# Tor4a (Torsin-4A) in Mus musculus

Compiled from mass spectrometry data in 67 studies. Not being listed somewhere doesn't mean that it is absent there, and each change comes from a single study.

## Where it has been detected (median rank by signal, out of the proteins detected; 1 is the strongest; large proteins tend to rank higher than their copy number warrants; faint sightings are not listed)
- peritoneal macrophages; no. 1200 of 6800 (1 study)
- glomeruli; no. 1500 of 9700 (1 study)
- Hoxb8-derived neutrophils; no. 1300 of 3900 (1 study)
- splenic red pulp macrophages; no. 2000 of 6400 (1 study)
- bone marrow-derived macrophages; no. 2200 of 6200 (8 studies, middle half 2100 to 2400)
- mast cells; no. 2400 of 6600 (1 study)
- spinal cord macrophages; no. 2800 of 8400 (1 study)
- liver-recruited macrophages; no. 2100 of 4600 (1 study)
- preosteoclasts; no. 2600 of 5600 (1 study)
- osteoclasts; no. 2200 of 3500 (1 study)
- macrophages; no. 2700 of 5500 (2 studies, 2200 to 3300)
- thoracic aorta; no. 3400 of 7900 (1 study)
- bone marrow neutrophils; no. 2500 of 4200 (1 study)
- cultured microglia; no. 3200 of 7000 (1 study)
- lung neutrophils; no. 2400 of 4000 (2 studies, 2400 to 2500)
- microglia; no. 3100 of 6700 (6 studies, 520 to 4100)
- peritoneal exudate cells; no. 2700 of 4700 (1 study)
- AML cells; no. 2900 of 5600 (1 study)
- blood myeloid cells; no. 3100 of 6000 (1 study)
- peritoneal mast cells; no. 2800 of 4700 (1 study)
- visceral adipose tissue; no. 3900 of 8700 (1 study)
- bone marrow inflammatory monocytes; no. 3400 of 6700 (1 study)
- BV-2 cells; no. 3800 of 8100 (1 study)
- cortical astrocytes; no. 3600 of 6500 (1 study)
- calvarial osteoblasts; no. 3100 of 4800 (1 study)
- J774A.1 cells; no. 3500 of 5900 (1 study)
- N9 microglia; no. 3600 of 6300 (1 study)
- subcutaneous adipose tissue; no. 4400 of 8700 (1 study)
- hepatoma cells; no. 4500 of 8600 (1 study)
- spleen; no. 4200 of 7400 (4 studies, 3300 to 4700)
- RAW264.7 cells; no. 3900 of 6200 (1 study)
- liver; no. 4400 of 7100 (2 studies, 3900 to 4800)
- lung fibroblasts; no. 4500 of 7100 (1 study)
- fibroblasts; no. 4700 of 7900 (1 study)
- bone marrow; no. 4700 of 7600 (2 studies, 3600 to 5700)
- lung; no. 5300 of 9700 (1 study)
- CD8+ T cells; no. 4700 of 7700 (1 study)
- immortalized bone marrow-derived macrophages; no. 4300 of 6300 (1 study)
- podocytes; no. 4800 of 7400 (1 study)
- embryonic fibroblasts; no. 5200 of 8800 (1 study)
- brown adipose tissue; no. 5000 of 7900 (1 study)
- gonadal white adipocytes; no. 4900 of 7600 (1 study)
- CD4+ T cells; no. 4800 of 7200 (2 studies, 4700 to 4900)
- colon; no. 5600 of 8800 (1 study)
- kidney glomerulus; no. 5800 of 8800 (1 study)
- IMG microglial cells; no. 5600 of 8100 (1 study)

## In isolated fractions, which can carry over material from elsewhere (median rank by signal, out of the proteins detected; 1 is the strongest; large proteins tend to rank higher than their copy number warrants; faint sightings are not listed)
- bone marrow, membranes; no. 2500 of 8900 (1 study)

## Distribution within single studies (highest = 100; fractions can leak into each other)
- fractions of 4T1 cells: motile vesicles 100, blebbisomes 46, small extracellular vesicles 34, 2800 g pellet 14, down to large extracellular vesicles 13

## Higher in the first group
- EpCAM+ colonic epithelial cells sorted from distal colon of C57BL/6 mice | CRM12 C. rodentium-attached cells (6 dpi) vs uninfected | 1.3× (n=3)
- mouse EPP2 pancreatic cancer cells with doxycycline-induced Cas9 | Ctu1 knockout vs control, both with 50 nM rapamycin | 2× (n=5)
- mouse EPP2 pancreatic cancer cells with doxycycline-induced Cas9 | Elp3 knockout vs control, both with 50 nM rapamycin | 2.1× (n=5)
- mouse EPP2 pancreatic cancer cells with doxycycline-induced Cas9 | 50 nM rapamycin (40 h) vs DMSO in Ctu1 knockout cells | 1.9× (n=5)
- mouse EPP2 pancreatic cancer cells with doxycycline-induced Cas9 | 50 nM rapamycin (40 h) vs DMSO in Elp3 knockout cells | 1.7× (n=5)
- cytoplasmic fraction of livers from 3-month-old C57BL/6 mice | hepatocyte-specific Atg7 knockout vs control | 6.2×
- whole lung of C57BL/6 mice | old (24 months) vs young (3 months) | quantified only in old (n=4)
- mouse MH22a hepatoma cells | tirapazamine-resistant subline (kept in 5 µM tirapazamine) vs parental line | 1.7× (n=3)
- pancreas of mice | cerulein-induced acute pancreatitis vs sham | 1.6× (n=6)
- right ventricle of mice | Pkp2 conditional knockout vs control | 1.4× (n=5)
- spleen of C57BL/6J mice | 4 weeks vs 1 week of age | 1.7× (n=10)
- murine T cells | hypoxia vs normoxia, wild type | 2.1× (n=4)

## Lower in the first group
- primary B cells from mouse lymph nodes | activated vs naive | quantified only in Naive (n=3)
- immortalized adult-derived mouse microglial (IMG) cells | LPS (24 h) vs untreated, in wild type cells | 1.6× (n=3)
- immortalized adult-derived mouse microglial (IMG) cells | Kdm5b knockout pool vs wild type, both with 50 mM ethanol for 24 h | 1.9× (n=3)
- mouse macrophages in culture | Neisseria OMVs (50 µg/mL, 24 h) vs PBS | 1.8× (n=3)
- conditioned medium of cultured pancreatic cancer cells derived from KPCP mouse tumors | BB94 vs DMSO | 1.7× (n=3)

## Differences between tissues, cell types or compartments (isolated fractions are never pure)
- extracellular vesicles from mouse 4T1 breast cancer cells | MoVes vs small EVs | 3.3× higher (n=3)
- extracellular vesicles from mouse 4T1 breast cancer cells | MoVes vs large EVs | 6.3× higher (n=3)

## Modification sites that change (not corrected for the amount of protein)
- S4 phosphorylation (Q8BH02): ULK1/ULK2 double knockout mouse embryonic fibroblasts | HBSS starvation (1 h) vs fed DMEM, in ULK1-re-expressing cells | 1.7× lower (n=5)
- S92 phosphorylation (Q8BH02): ULK1/ULK2 double knockout mouse embryonic fibroblasts | human ULK1 re-expression vs vector control, both starved in HBSS | 1.9× lower (n=5)